== Proteins detected in FACS-sorted stem cells from the mouse colon crypt (rows 1–200 of 1600) ==

Epithelial cells were released from the colons of young adult C57BL/6 mice without protease treatment, which preserves surface Cd44. Stem cells were then isolated by flow sorting on Epcam, Cd44, Cd24 and cKit. Small numbers of sorted cells per sample (often fewer than 200) were digested and analysed by label-free mass spectrometry, so only the more abundant proteins are captured.

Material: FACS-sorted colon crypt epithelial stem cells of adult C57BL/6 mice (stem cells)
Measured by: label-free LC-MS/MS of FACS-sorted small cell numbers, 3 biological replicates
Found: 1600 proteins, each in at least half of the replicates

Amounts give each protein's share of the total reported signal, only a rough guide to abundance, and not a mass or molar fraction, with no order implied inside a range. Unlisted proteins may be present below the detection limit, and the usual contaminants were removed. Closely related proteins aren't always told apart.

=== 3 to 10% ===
symbol	protein_id
Actg1/Actb	P63260
H2ac12/H2ac25/H2ac15/…	Q8CGP6
H2bc7/Hist1h2bp/H2bc26/…	P10853
H4c1	P62806
Krt19	P19001
Krt8	P11679

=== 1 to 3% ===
gene	accession
Atp5f1a	Q03265
Atp5f1b	P56480
H1-3	P43277
H3c2/H3-5/H3-3a/…	P84228
Hspa8	P63017

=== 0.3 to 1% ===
gene	accession
Agr2	O88312
Aldh1b1	Q9CZS1
Atp1a1	Q8VDN2
Ca1	P13634
Eef1a1	P10126
GRP75_MOUSE	GRP75_MOUSE
GRP78_MOUSE	GRP78_MOUSE
H1-1	P43275
H1-2	P15864
H1-4	P43274
H1-5	P43276
H2ac20/Hist2h2aa1	Q64523
Hmgcs2	P54869
Hnrnpa2b1	O88569
Hnrnpa3	Q8BG05
Hsp90ab1	P11499
Hsp90b1	P08113
Hspd1	P63038
Hspe1	Q64433
Idh1	O88844
Krt18	P05784
Krt7	Q9DCV7
Mdh2	P08249
Myh9	Q8VDD5
Ncl	P09405
P4hb	P09103
Pdia3	P27773
Ppia	P17742
Prdx1	P35700
Tkt	P40142
Tpi1	P17751
Tuba1a/Tuba3a	P68369
Tubb4b/Tubb4a	P68372
Ywhaz	P63101

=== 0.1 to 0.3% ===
gene	accession
Acaa2	Q8BWT1
Acads	Q07417
Acat1	Q8QZT1
Aco2	Q99KI0
Acsf2	Q8VCW8
Actc1/Acta2/Acta1/…	P68033
Actn4	P57780
Ahcy	P50247
Aldh2	P47738
Aldoa	P05064
Anxa2	P07356
Anxa4	P97429
Atic	Q9CWJ9
Atp1b1	P14094
Atp5pd	Q9DCX2
Atp5po	Q9DB20
Ca2	P00920
CALM_MOUSE	CALM_MOUSE
Calr	P14211
Cbr1	P48758
Cct3	P80318
CES1D_MOUSE	CES1D_MOUSE
Cfl1	P18760
Ckmt1	P30275
Cltc	Q68FD5
Cmpk1	Q9DBP5
Cox4i1	P19783
Cox5a	P12787
Cox5b	P19536
Cps1	Q8C196
Cs	Q9CZU6
Ctnna1	P26231
Ddx5	Q61656
Dsp	E9Q557
Eef2	P58252
Eif4a1	P60843
Eno1	P17182
Eppk1	Q8R0W0
Etfa	Q99LC5
Etfb	Q9DCW4
Flna	Q8BTM8
Flnb	Q80X90
Gapdh	P16858
Glud1	P26443
Gstm1	P10649
Gstp1	P19157
H1-0	P10922
H2az1/H2az2	P0C0S6
Hadh	Q61425
Hadha	Q8BMS1
Hadhb	Q99JY0
Hbb-b1	P02088
Hmgb1	P63158
Hnrnpa1	P49312
Hnrnpab	Q99020
Hnrnpf	Q9Z2X1
Hnrnpk	P61979
Hnrnpm	Q9D0E1
Hnrnpu	Q8VEK3
Hsp90aa1	P07901
Idh2	P54071
Ldha	P06151
Lgals4	Q8K419
Lmna	P48678
Lmnb1	P14733
Mdh1	P14152
Mpst	Q99J99
Mthfd1	Q922D8
Mvp	Q9EQK5
Myh11	O08638
Myh14	Q6URW6
Myl6	Q60605
Npm1	Q61937
Oat	P29758
Pabpc1	P29341
Pdia4	P08003
Pgk1	P09411
Phb2	O35129
PHB_MOUSE	PHB_MOUSE
Pkm	P52480
Plec	Q9QXS1
Prdx2	Q61171
Prep	Q9QUR6
Ptma	P26350
Rack1	P68040
Ran	P62827
Rpl13	P47963
Rpl18	P35980
Rpl23a	P62751
Rpl29	P47915
Rpl4	Q9D8E6
Rpl5	P47962
Rpl6	P47911
Rpl7	P14148
Rpl7a	P12970
Rpl8	P62918
Rps13	P62301
Rps14	P62264
Rps3	P62908
Rps3a	P97351
Rps4x	P62702
Rps6	P62754
Rps7	P62082
Rps8	P62242
Rpsa	P14206
Rrbp1	Q99PL5
Sdha	Q8K2B3
Sfpq	Q8VIJ6
Slc12a2	P55012
Slc25a5	P51881
Sod1	P08228
Sptan1	P16546
Sptbn1	Q62261
Sqor	Q9R112
Suclg1	Q9WUM5
Tagln	P37804
Taldo1	Q93092
Tmpo	Q61029
Tpm3	P21107
Tufm	Q8BFR5
Uba1	Q02053
Uba52/Rps27a/Ubb/…	P62984
Uqcrc1	Q9CZ13
Uqcrc2	Q9DB77
Uqcrfs1	Q9CR68
Vcp	Q01853
Vil1	Q62468
Ywhab	Q9CQV8
Ywhae	P62259

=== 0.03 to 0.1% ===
symbol	accession
Atp5f1d	Q9D3D9
Cct2	P80314
Cox6c	Q9CPQ1
Dbi	P31786
Eef1d	P57776
Ganab	Q8BHN3
Hmgb2	P30681
Krt20	Q9D312
Nono	Q99K48
Pfn1	P62962
Ppp1r1b	Q60829
Ptbp1	P17225
Rpl11	Q9CXW4
Rpl27	P61358
Rplp2	P99027
Rpn1	Q91YQ5
Rps19	Q9CZX8
Rps2	P25444
Rps20	P60867
Selenbp1/Selenbp2	P17563
Suclg2	Q9Z2I8
Tagln2	Q9WVA4
Tst	P52196
Tubb5	P99024
Ugdh	O70475
Vdac1	Q60932

Core histones and the epithelial keratins Krt8 and Krt19 lead the list, as expected for small, nucleus-rich epithelial cells. Colon epithelial proteins such as Hmgcs2, carbonic anhydrase 1 (Ca1) and Agr2 also rank high. Because so few cells were used, low-abundance regulators are largely not detected.